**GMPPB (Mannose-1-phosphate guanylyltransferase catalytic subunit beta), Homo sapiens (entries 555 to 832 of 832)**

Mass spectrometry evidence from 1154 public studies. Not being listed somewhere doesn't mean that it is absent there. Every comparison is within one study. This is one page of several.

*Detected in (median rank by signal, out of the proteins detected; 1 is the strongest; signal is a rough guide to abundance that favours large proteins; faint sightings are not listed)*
heart	rank 2300 of 4200 (3 studies, 1400 to 2500)
A549 cells (Homo sapiens with Human adenovirus C serotype 5)	rank 2700 of 5600 (1 study)
RS4;11 cells	rank 2700 of 5800 (1 study)
SNU-C5 cells	rank 3200 of 8000 (1 study)
intrahepatic cholangiocarcinoma cell lines	rank 1800 of 2700 (1 study)
H4 neuroglioma cells	rank 2100 of 3500 (1 study)
D283 Med cells	rank 3500 of 9600 (1 study)
retinal pigment epithelium	rank 3100 of 7100 (1 study)
SK-N-SH cells (Homo sapiens with West Nile virus)	rank 2100 of 3200 (1 study)
cerebellum	rank 2200 of 3700 (3 studies, 1700 to 2200)
A549 cells (Homo sapiens with Influenza A virus)	rank 3100 of 7100 (4 studies, 2000 to 4400)
femoral artery	rank 2200 of 3600 (1 study)
T-REx-293 cells	rank 3100 of 7100 (2 studies, 3000 to 3100)
germinal vesicle oocytes	rank 2800 of 6000 (1 study)
A549-ACE2 cells (Homo sapiens with Severe acute respiratory syndrome coronavirus 2)	rank 2800 of 5700 (3 studies, 2400 to 3600)
HEK293A cells	rank 2400 of 4400 (1 study)
NCI-H929 cells	rank 3400 of 8500 (1 study)
spleen	rank 2100 of 3200 (1 study)
MM6 cells	rank 2800 of 5900 (1 study)
kidney tubular epithelial cells	rank 3500 of 9200 (1 study)
kidney organoids	rank 2300 of 3800 (2 studies, 2000 to 2500)
thymus	rank 2000 of 3100 (1 study)
HFFF-TERT fibroblasts (Homo sapiens with Human betaherpesvirus 5)	rank 3100 of 7000 (2 studies, 2600 to 3600)
Caco-2 cells (Homo sapiens with Severe acute respiratory syndrome coronavirus 2)	rank 2600 of 4900 (3 studies, 2300 to 2700)
high-grade glioma	rank 2500 of 4600 (1 study)
SET-2 cells	rank 2800 of 5900 (1 study)
A549-ACE2 cells	rank 2800 of 5700 (3 studies, 2300 to 3700)
dermal microvascular endothelial cells	rank 3000 of 6700 (2 studies, 1500 to 4500)
Huh7 xenograft tumor (Homo sapiens with Mus musculus)	rank 2500 of 4400 (1 study)
RERF-LC-KJ cells	rank 2100 of 3300 (1 study)
iPSC-derived midbrain progenitor cells	rank 3000 of 6700 (1 study)
peripheral blood leukocytes	rank 2400 of 4100 (1 study)
SW1990 cells	rank 3100 of 7000 (1 study)
cervical squamous cell carcinoma cells	rank 3000 of 6300 (1 study)
ML-2 cells	rank 2900 of 5800 (1 study)
NB4 cells	rank 2900 of 6000 (1 study)
SU.86.86 cells	rank 3300 of 7900 (1 study)
hippocampus	rank 2400 of 4200 (3 studies, 2100 to 3500)
HGEK-16 gingival keratinocytes	rank 2100 of 3100 (1 study)
HPNE cells	rank 2700 of 4900 (1 study)
KG-1 cells	rank 2900 of 6000 (1 study)
SK-N-SH cells (Homo sapiens with Japanese encephalitis virus)	rank 2100 of 3200 (1 study)
SEM cells	rank 3400 of 8100 (1 study)
foreskin fibroblasts	rank 2100 of 3000 (3 studies, 1600 to 4100)
HFFF-TERT fibroblasts	rank 3200 of 6900 (2 studies, 2400 to 4000)
2102Ep cells	rank 2200 of 3200 (1 study)
H4 cells	rank 2700 of 5100 (1 study)
adipose-derived stem cells	rank 2100 of 3100 (1 study)
KMS-34 cells	rank 2600 of 4700 (1 study)
BT-20 cells	rank 3000 of 6000 (2 studies, 2100 to 3900)
Panc-1 cells	rank 3100 of 6600 (5 studies, 2000 to 3800)
DKFZ-BT40 cells	rank 2900 of 5600 (1 study)
iPSC-derived cardiomyocyte differentiation culture	rank 2600 of 4400 (1 study)
soleus muscle	rank 2300 of 3600 (1 study)
H460 cells	rank 3200 of 6500 (1 study)
NCI-H1650 cells	rank 2300 of 3300 (1 study)
patient-derived glioblastoma cells	rank 2500 of 4100 (1 study)
SK-HEP-1 cells	rank 2400 of 3600 (1 study)
MDA-MB-415 cells	rank 2500 of 4000 (1 study)
sensorimotor cortex	rank 2200 of 3200 (1 study)
Panc 10.05 cells	rank 2900 of 5500 (1 study)
MCF7 and T47D cells	rank 3400 of 7400 (1 study)
Caki-2 cells	rank 2300 of 3300 (1 study)
hepatocyte-like cells	rank 2300 of 3300 (1 study)
iPSC-derived neuronal cells	rank 3500 of 7600 (1 study)
RCC4 cells	rank 3200 of 6300 (1 study)
middle temporal gyrus	rank 2300 of 3200 (1 study)
OMM2.3 cells	rank 2300 of 3300 (1 study)
C-28/I2 cells	rank 2500 of 3800 (1 study)
iPSC-derived neural cells	rank 3600 of 8300 (1 study)
Burkitt lymphoma tumor	rank 2800 of 4900 (1 study)
temporal artery	rank 2600 of 4200 (1 study)
diffuse intrinsic pontine glioma cells	rank 2300 of 3300 (1 study)
DAOY cells	rank 3100 of 5900 (2 studies, 1900 to 4300)
Ewing sarcoma cells	rank 3500 of 7300 (1 study)
temporal cortex	rank 2800 of 4800 (2 studies, 2500 to 3200)
gastric cancer cell lines	rank 3500 of 7500 (1 study)
MOLT-4 cells	rank 3000 of 5600 (2 studies, 2400 to 3700)
paraganglioma	rank 2400 of 3500 (1 study)
C3A cells	rank 2400 of 3400 (1 study)
KG-1a cells	rank 3200 of 6000 (1 study)
HFFF-TERT fibroblasts (Homo sapiens with human cytomegalovirus)	rank 3100 of 5800 (1 study)
right atrial appendage	rank 2600 of 3900 (1 study)
MEL202 R625G-DEG cells	rank 3600 of 7900 (1 study)
PEO1 cells	rank 3300 of 6300 (1 study)
451Lu cells	rank 2600 of 4000 (1 study)
tumor-associated macrophages	rank 2800 of 4700 (2 studies, 1400 to 4200)
pericytes	rank 3300 of 6500 (1 study)
iPSC-derived cardiac cells	rank 3400 of 6800 (1 study)
low-grade serous ovarian carcinoma cell lines	rank 3100 of 5500 (1 study)
valve interstitial cells	rank 3700 of 7600 (1 study)
CCRF-CEM cells	rank 2500 of 3600 (1 study)
UT-7 cells	rank 3200 of 5900 (1 study)
MIA PaCa-2 cells	rank 3400 of 6500 (6 studies, 3000 to 4600)
K562 cells	rank 3400 of 6200 (15 studies, middle half 2800 to 3700)
occipital artery	rank 2800 of 4200 (1 study)
nasal mucosa	rank 2700 of 4000 (1 study)
pericytes (Homo sapiens with Human immunodeficiency virus 1 with Severe acute respiratory syndrome coronavirus 2)	rank 3500 of 6500 (1 study)
ERα-CALUX cells	rank 3000 of 4700 (1 study)
A673 cells	rank 3300 of 5900 (2 studies, 2500 to 4200)
pericytes (Homo sapiens with Severe acute respiratory syndrome coronavirus 2)	rank 3500 of 6500 (1 study)
ovarian clear cell carcinoma cells	rank 3400 of 6100 (1 study)
induced hepatocytes	rank 3400 of 5900 (1 study)
HSMM-C3 cells	rank 2800 of 4100 (1 study)
peripheral blood leukemia cells	rank 3300 of 5600 (3 studies, 2300 to 3300)
stem cell-derived cerebral organoids	rank 3300 of 5600 (1 study)
Kasumi-1 cells	rank 3000 of 4500 (3 studies, 1800 to 3400)
stem cell-derived islets	rank 3100 of 4700 (1 study)
LM3 cells	rank 3300 of 5300 (1 study)
MEG-01 cells	rank 3900 of 7300 (2 studies, 3300 to 4500)
astrocytes (Homo sapiens with Severe acute respiratory syndrome coronavirus 2)	rank 3500 of 5600 (1 study)
LM2 cells	rank 4000 of 7400 (1 study)
bladder cancer cell lines	rank 3300 of 4900 (1 study)
Huh7 cells (Homo sapiens with MERS coronavirus)	rank 3900 of 6900 (1 study)
urothelial cells (Homo sapiens with BK polyomavirus)	rank 4100 of 7500 (1 study)
urothelial cells	rank 4100 of 7500 (1 study)
peripheral blood AML blasts	rank 3500 of 5500 (1 study)
HMy2.C1R cells	rank 4200 of 7700 (1 study)
entorhinal cortex	rank 3300 of 4800 (1 study)
astrocytes (Homo sapiens with Human immunodeficiency virus 1 with Severe acute respiratory syndrome coronavirus 2)	rank 3600 of 5600 (1 study)
JJN-3 cells	rank 4500 of 8400 (1 study)
NALM-6 cells	rank 4400 of 8100 (1 study)
mammary xenograft tumor (Homo sapiens with Mus musculus)	rank 4400 of 8100 (1 study)
pluripotent stem cells	rank 3700 of 5600 (1 study)
TEX cells	rank 4100 of 6800 (1 study)
KYSE-270 cells	rank 4600 of 8300 (1 study)
OV231 cells	rank 4300 of 7200 (1 study)
renal proximal tubular epithelial cells	rank 4400 of 7500 (1 study)
N/TERT-1 keratinocytes	rank 4200 of 6900 (1 study)
embryoid bodies	rank 4300 of 7200 (1 study)
MAST109 cells	rank 4800 of 8700 (1 study)
renal proximal tubular epithelial cells (Homo sapiens with BK polyomavirus)	rank 4500 of 7500 (1 study)
OCI-Ly1 cells	rank 4700 of 7900 (1 study)
Mast97 cells	rank 5000 of 8700 (1 study)
K029A cells	rank 4400 of 6600 (1 study)
proximal tubular epithelial cells	rank 4300 of 6400 (1 study)
TIG-3 cells	rank 4500 of 6700 (1 study)
fibroblasts (Homo sapiens with Human betaherpesvirus 5)	rank 4600 of 6900 (1 study)
KCNR cells	rank 5300 of 8700 (1 study)

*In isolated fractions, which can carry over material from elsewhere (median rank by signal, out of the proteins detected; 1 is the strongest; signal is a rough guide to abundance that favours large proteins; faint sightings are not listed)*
seminal plasma, extracellular vesicles	rank 340 of 2200 (1 study)
MHCCLM3 cells, extracellular vesicles	rank 350 of 1500 (1 study)
IMR-90 cells, insoluble fraction	rank 770 of 7300 (1 study)
MCF7 cells, extracellular vesicles	rank 500 of 2600 (1 study)
engineered vascular tissue, ECM-enriched extract (guanidine)	rank 900 of 7800 (1 study)
breast adipose tissue, extracellular vesicles	rank 510 of 2300 (1 study)
foreskin fibroblasts, cytoplasm	rank 870 of 5900 (1 study)
vascular smooth muscle cells, extracellular vesicles	rank 760 of 3900 (1 study)
engineered vascular tissue, soluble extract	rank 1200 of 8100 (1 study)
fibroblasts, cytosol (Homo sapiens with Murine respirovirus)	rank 1300 of 5900 (1 study)
HEK293F cells, cytoplasm	rank 1300 of 5700 (1 study)
BEAS-2B cells, cytoplasm	rank 1100 of 3800 (1 study)
fibroblasts, cytosol	rank 1400 of 6100 (1 study)
MDA-MB-231 cells, cytosol	rank 1200 of 4200 (1 study)
LNCaP cells, extracellular vesicles	rank 1100 of 3800 (1 study)
IMR-90 cells, soluble fraction	rank 2100 of 7100 (1 study)

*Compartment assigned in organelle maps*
cytosol	U2OS cells, Flp-In 293 cells, HEK293 cells, iNeurons, iPSC-CMs, CFBE41o- cells, A549 cells

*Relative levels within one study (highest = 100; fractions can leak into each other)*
prostate cancer cell lines 100, thyroid cancer cells 88, breast cancer cell lines 76, central nervous system cancer cell lines 74, down to biliary tract cancer cell lines 30
SK-BR-3 cells 100, HCC70 cells 75, BT-549 cells 70, HCC1937 cells 67, down to HCC1187 cells 51
HCC1419 cells 100, BT-20 cells 70, T47D cells 70, MCF7 cells 69, down to HCC38 cells 51
liver sinusoidal endothelial cells 100, hepatocytes 100, hepatic stellate cells 62, Kupffer cells 13
SD-1 cells 100, PL-21 cells 95, THP-1 cells 73, SIG-M5 cells 66, down to Kasumi-1 cells 28
G-361 cells 100, SK-MEL-3 cells 99, RPMI-7951 cells 78, SK-MEL-1 cells 77, down to SH-4 cells 45
TALL-104 cells 100, COG-LL-356h cells 83, CCRF-SB cells 78, CCRF-CEM cells 72, down to REH cells 33
TT cells 100, COR-L24 cells 96, SU.86.86 cells 54, KYSE-270 cells 24
HEK293T cells 100, Jurkat cells 94, CAL-33 cells 54, SK-N-AS cells 43
RPE1 cells 100, HEK293T cells 95, U2OS cells 78, HCT116 cells 55
HuH-1 cells 100, PLC/PRF/5 cells 92, HLE cells 86, HLF cells 84, down to PH5CH hepatocytes 44
LPS141 cells 100, NCI-H1975 cells 92, Jurkat cells 88, SK-MEL-147 cells 84, down to K562 cells 38
HPAC cells 100, Panc 10.05 cells 95, SW1990 cells 93, AsPC-1 cells 74, down to PANC-1 cells 49
HuH-1 cells 100, PLC/PRF/5 cells 91, HLE cells 85, HLF cells 83, down to PH5CM-LTb1 cells 31
fractions of neural stem cells: cytosol 100, whole 87, nucleus 22
fractions of HEK293T cells: SEC61b-positive ER membrane vesicles 100, microsomes 17, whole 13
fractions of MDA-MB-231 cells: small extracellular vesicles 100, blebbisomes 65, motile vesicles 53, large extracellular vesicles 45

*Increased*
22Rv1 prostate cancer cells vs benign RWPE-1 cells, both in MEM, in human 22Rv1 prostate cancer cells vs human RWPE-1 benign prostate epithelial cells: 4.7× (n=3)
thalidomide-degrader-resistant vs parental, in human A1847 ovarian cancer cells: 1.6× (n=4)
EBV infection (28 days) vs uninfected, in primary B cells isolated from human peripheral blood and cultured: 1.7× (n=3)
triple-negative breast tumor vs matched adjacent non-tumor tissue, in surgically resected breast tissue from patients with triple-negative breast cancer: 1.9× (n=9)
BT-549 triple-negative breast cancer cells vs non-tumorigenic MCF-10A cells, in human BT-549 breast cancer cells vs human MCF-10A breast epithelial cells: 1.7× (n=9)
SARS-CoV-2 infection (24 h) vs mock, in human Calu-3 cells: 1.9× (n=3)
cortical organoids (BrainPhys medium) vs undifferentiated iPSCs, in 10-week cortical organoids differentiated from human induced pluripotent stem cells vs human induced pluripotent stem cells (UCLiOO017-A-1 line): 2.1× (n=3)
Barrett's esophagus vs normal esophagus, in esophageal biopsies from humans: 2.6× (n=5)
auxin-induced UPF1 depletion (15 h) vs DMSO, in human HCT116 cells with auxin-inducible degron-tagged UPF1: 1.5× (n=5)
auxin-induced UPF1 depletion (18 h) vs DMSO, in human HCT116 cells with auxin-inducible degron-tagged UPF1: 1.5× (n=5)
auxin-induced UPF1 depletion (24 h) vs DMSO, in human HCT116 cells with auxin-inducible degron-tagged UPF1: 1.5× (n=4)
E326K GCase overexpression vs empty vector, in human Flp-In T-REx HEK293 cells inducibly expressing V5-FLAG-tagged GCase or empty vector: 1.4× (n=2)
ATP5MG-tFT expression vs no fusion protein, in human HEK293 Flp-In T-REx cells: 1.6× (n=4)
ATP5MG-tFT vs ILE-Deg-tFT expression, in human HEK293 Flp-In T-REx cells: 1.6× (n=4)
cysteine-free medium vs complete medium (24 h), in human HEK293T cells: 1.8× (n=4)
MG132 vs DMSO in cysteine-free medium, in human HEK293T cells: 3.2× (n=4)
MLN4924 vs DMSO in cysteine-free medium, in human HEK293T cells: 2.2× (n=4)
day 12 of HC3X differentiation vs day 0 undifferentiated, in human induced pluripotent stem cells undergoing hepatogenic differentiation: 1.5× (n=4)
day 20 of HC3X differentiation vs day 0 undifferentiated, in human induced pluripotent stem cells undergoing hepatogenic differentiation: 1.7× (n=4)
25 µM mitragynine (24 h) vs DMSO vehicle, in human HT-29 colorectal adenocarcinoma cells: 1.7× (n=5)
dengue virus 2 infection vs mock, in empty-vector control cells, in human Huh7.5 hepatoma cells transduced with lentivirus: 2.4× (n=5)
ATG12 knockout vs wild type, in day-12 induced neurons derived from human H9 embryonic stem cells: 1.6× (n=3)
JC polyomavirus infection (day 28) vs mock infection, in small extracellular vesicles from the supernatant of human iPSC-derived astrocytes: 1.6× (n=4)
day 17 of differentiation vs day 0, in human induced pluripotent stem cells differentiated into keratinocytes in culture: 1.7× (n=5)
day 21 of differentiation vs day 0 iPSCs, in human Ff-I01 iPSCs differentiated into hepatocyte-like cells in 2D culture: 2.2× (n=3)
imatinib-resistant ImR vs parental K562, both drug-free, in human K562 chronic myeloid leukemia cells and their imatinib-resistant derivative ImR: 1.5× (n=4)
chromophobe renal cell carcinoma tumour vs adjacent healthy kidney tissue, in adjacent non-tumour kidney tissue from patients with chromophobe renal cell carcinoma: 1.6× (n=10)
LNCaP prostate cancer cells vs benign RWPE-1 cells, both in MEM, in human LNCaP prostate cancer cells vs human RWPE-1 benign prostate epithelial cells: 3.9× (n=3)
10 nM R1881 vs ethanol vehicle, in human LNCaP cells grown in charcoal-stripped serum medium: 1.8× (n=3)
lung adenocarcinoma vs matched adjacent normal lung, in surgically resected lung tissue from lung adenocarcinoma patients: 1.9× (n=22)
TGF-β1 (10 days) vs untreated, in human MCF10A cells: 1.6× (n=2)
MDA-MB-231 triple-negative breast cancer cells vs non-tumorigenic MCF-10A cells, in human MDA-MB-231 breast cancer cells vs human MCF-10A breast epithelial cells: 1.5× (n=9)
formalin-fixed paraffin-embedded vs fresh frozen preservation, in WHO grade I meningioma tumour tissue from patients: 1.6× (n=8)
M2a (M-CSF, then IL-4 and IL-13) vs M1 (GM-CSF, then LPS and IFN-γ), in primary human monocyte-derived macrophages differentiated in vitro from blood CD14+ monocytes: 2.2× (n=4)
M2c (M-CSF, then IL-10) vs M1 (GM-CSF, then LPS and IFN-γ), in primary human monocyte-derived macrophages differentiated in vitro from blood CD14+ monocytes: 2.8× (n=4)
day 10 vs day 1 of differentiation, with IGF1, in primary human myotubes differentiated in culture from skeletal muscle myoblasts in serum-free medium: 1.5× (n=4)
JWJ-01-306 (5 days) vs DMSO, in human pancreatic ductal adenocarcinoma cells: 2× (n=3)
day 59 duct-like organoids vs day 13 pancreatic progenitors, in pancreatic cells differentiated in vitro from human embryonic stem cell line HUES8: 1.5× (n=3)
PC3 prostate cancer cells vs benign RWPE-1 cells, both in MEM, in human PC3 prostate cancer cells vs human RWPE-1 benign prostate epithelial cells: 3.1× (n=3)
palbociclib alone (enlarged) vs palbociclib plus Torin1 for 6 days, in human RPE1 cells arrested in G1 with palbociclib: 1.4× (n=3)
10 µM TBBPA vs DMSO (8 days), in in vitro differentiated human SGBS adipocytes: 1.6× (n=4)
FT671 vs DMSO, undifferentiated, in human SH-SY5Y neuroblastoma cells: 1.7× (n=3)
10-fold excess cysteine vs complete medium (24 h), in human SKBR3 cells: 1.5× (n=3)
periprosthetic joint infection vs non-infectious arthroplasty failure, in sonicate fluid from arthroplasty components removed at revision surgery from people: 1.9× (n=24)
semantic dementia vs non-demented controls, in laser-microdissected grey matter of temporal cortex from human post-mortem brain: 1.7× (n=22)
early-onset Alzheimer's disease vs age-matched cognitively unimpaired younger controls, in post-mortem middle temporal lobe grey matter from human donors: 1.7× (n=11)
DON vs untreated, in human U937 promonocytic cells: 1.3× (n=3)
1 nM R1881 for 28 h vs DMSO, in human VCaP prostate cancer cells after 2 days in hormone-deprived medium: 1.6× (n=3)
reconditioning with whole blood vs decellularized, in tissue-engineered human veins: 1.4× (n=15)
etoposide-resistant WERI-ETOR vs parental WERI-RB1, in human WERI-RB1 retinoblastoma cells: 1.9× (n=5)

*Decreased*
ITM2B knockdown vs control, in migrasomes purified from human 786-O renal carcinoma cells: 1.9× (n=3)
STM METTL3 inhibitor vs DMSO, in cultured human cells: 1.4× (n=4)
neoplastic parenchyma vs histologically healthy acinar parenchyma, in microdissected parenchymal regions of pancreas from pancreatic ductal adenocarcinoma patients: 2.5× (n=9)
STIL vs FOXJ1-negative epithelium, in laser-microdissected epithelial cells from human fallopian tube lesions and high-grade serous carcinoma: 1.5× (n=8)
invasive carcinoma vs FOXJ1-negative epithelium, in laser-microdissected epithelial cells from human fallopian tube lesions and high-grade serous carcinoma: 1.6× (n=6)
day 6 vs day 0 of neuronal differentiation, in H9 human embryonic stem cells differentiating into induced neurons by NGN2 induction: 1.4× (n=2)
9 days of differentiation vs undifferentiated iPSCs, in human iPSC-derived NGN2-induced glial-free excitatory neurons (igNeurons) differentiated from iPSCs: 1.7× (n=3)
day 40 neurons vs undifferentiated iPSCs, in human iPSC-derived NGN2-induced glial-free excitatory neurons (igNeurons) differentiated from iPSCs: 1.8× (n=3)
iPSC 201B7 vs parental dermal fibroblasts, in human induced pluripotent stem cells 201B7 vs human dermal fibroblasts HDF1388 in culture: 2.9× (n=3)
day 7 of differentiation vs day 0 iPSCs, in human Ff-I01 iPSCs differentiated into hepatocyte-like cells in 2D culture: 1.6× (n=3)
day 9 of differentiation vs day 0 iPSCs, in human Ff-I01 iPSCs differentiated into hepatocyte-like cells in 2D culture: 1.6× (n=3)
day 11 of differentiation vs day 0 iPSCs, in human Ff-I01 iPSCs differentiated into hepatocyte-like cells in 2D culture: 1.7× (n=3)
day 13 of differentiation vs day 0 iPSCs, in human Ff-I01 iPSCs differentiated into hepatocyte-like cells in 2D culture: 1.6× (n=3)
chronic BRAF-inhibitor resistant vs parental, both DMSO-treated, in human K029A melanoma cells: 1.5× (n=3)
liver metastasis vs normal adjacent colon mucosa, in liver tissue of patients with metastatic colorectal cancer vs colon tissue of patients with metastatic colorectal cancer: 2.3× (n=4)
squamous cell carcinoma vs adenocarcinoma, in primary non-small cell lung tumours from patients: 1.6× (n=24)
hypoxia (1% O2) vs normoxia, in mitochondria isolated from human MCF-7 cells: 2.3×
acinar cell carcinoma vs normal, in formalin-fixed paraffin-embedded pancreas tissue from people: 1.7× (n=9)
pancreatoblastoma vs normal, in formalin-fixed paraffin-embedded pancreas tissue from people: 3.2× (n=9)
pancreatic ductal adenocarcinoma vs normal, in formalin-fixed paraffin-embedded pancreas tissue from people: 2.9× (n=9)
pancreatoblastoma vs acinar cell carcinoma, in formalin-fixed paraffin-embedded pancreas tissue from people: 2× (n=10)
signet ring carcinoma cells vs non-cancerous epithelial cells, in laser-microdissected cells from formalin-fixed prostate tissue of a patient with signet ring cell carcinoma: 2.2× (n=3)
fixed for 20 min (0.3) vs fresh, in single human RKO cells: 1.8× (n=17)
fixed for 20 min (1) vs fresh, in single human RKO cells: 1.7× (n=17)
abrocitinib 4 weeks vs before treatment, lesional skin, in skin tape strips from adults with moderate-to-severe atopic dermatitis, abrocitinib arm: 1.6× (n=11)
MZ1-resistant vs parental, in human SUM159 breast cancer cells: 2.2× (n=4)
TBXT-inhibiting DARPin D4 vs control DARPin E3_5, both with non-targeting sgRNA, in human UM-Chor1 chordoma cells expressing Cas9: 2.1× (n=3)
TBXT-inhibiting DARPin D4 vs control DARPin E3_5, both with IGFBP3 knockout, in human UM-Chor1 chordoma cells expressing Cas9: 1.8× (n=3)

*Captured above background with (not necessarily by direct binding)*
FLAG-AK2 pull-down vs empty vector pull-down, both SDA crosslinked in cells, in anti-FLAG pull-downs from human 293 cells transfected with FLAG-AK2 vs anti-FLAG pull-downs from human 293 cells transfected with empty vector: 2.1× (n=3)
3xFLAG-AMBRA1 pull-down vs 3xFLAG alone, in anti-FLAG pull-downs from human BT-12 atypical teratoid rhabdoid tumor cells: quantified only in BT12 AMBRA1 (n=5)
FICD-FLAG pull-down vs untagged FICD control, in anti-FLAG pull-downs from human HEK293T cells co-expressing FICD and PLD3: 2.2× (n=3)
EV RNA-tagged pull-down vs control, 5 h co-incubation, in RNA-binding protein pull-downs from human Jurkat T cells co-incubated with EVs from RBE cells: 4.1× (n=3)
HSP27 immunoprecipitation vs beads-only control, in anti-HSP27 immunoprecipitations from human LNCaP prostate cancer cells: 2.1× (n=3)
HA-FLAG-CCNF pull-down vs HA-FLAG-TBC1D7 pull-down, in anti-HA pull-downs from human SH-SY5Y cells stably expressing HA-FLAG-tagged proteins: 3.1× (n=3)
APEX2-ULK1 wild type vs APEX2 alone, both tethered to mitochondria, in APEX2 proximity-labelling streptavidin pull-downs from human U2OS Flp-In T-REx cells expressing mitochondria-anchored FRB-FIS1: quantified only in ULK1 wild-type (n=3)

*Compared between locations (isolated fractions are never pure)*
heparin cation exchange peak vs protein extract, in guanidine-HCl extracts of thoracic aortic aneurysm tissue from patients: 5.9× lower (n=4)
nucleus vs cytosol, resting cells, in Homo sapiens CD4+ T cells: 3.9× lower (n=3)
membrane/organelle fraction vs cytosol, resting cells, in Homo sapiens CD4+ T cells: 3.1× lower (n=3)
isolated cerebral vessels vs bulk cortical tissue, in cortical brain tissue of healthy adult humans: 5.6× lower (n=4)
supermeres vs extracellular vesicle pellet, 3D culture, in conditioned medium of human DiFi colorectal cancer cells: quantified only in EV pellet 3D (n=3)
foreskin fibroblasts vs HS980 embryonic stem cells, in Homo sapiens: 1.5× higher (n=3)
nuclear fraction vs cytoplasmic fraction, in Homo sapiens HEK293F cells: 4.5× lower (n=4)
microsomes vs cell lysate, in human HEK293T cells expressing cleavable epitope-tagged REEP5: 1.3× lower (n=3)
HLE cells vs PH5CH hepatocytes, in Homo sapiens: 2× higher (n=3)
Huh-7 Lunet hepatoma cells vs HEK293 cells, in Homo sapiens: 1.8× higher (n=4)
HUVECs vs iPSCs, in Homo sapiens: 2.1× higher (n=3)
neurites vs somata, wild-type ZNF804A, in Homo sapiens iPSC-derived cortical neurons: 1.6× higher (n=5)
MoVes vs small EVs, in extracellular vesicles from human MDA-MB-231 breast cancer cells: 1.7× lower (n=3)
nucleus vs whole cell input, in human neural stem cells: 3.1× lower (n=4)
nucleus vs cytosol, in human neural stem cells: 3.9× lower (n=4)
islets vs exocrine tissue, non-pregnant, in Homo sapiens: 1.8× lower (n=6)
PC3 vs 22RV1 cells, both vehicle controls in full medium, in Homo sapiens: 2.5× higher (n=2)
type II vs type I fibers, before training, in Homo sapiens skeletal muscle: 1.6× higher (n=12)
skull vs pelvis, in Homo sapiens: 1.5× lower (n=15)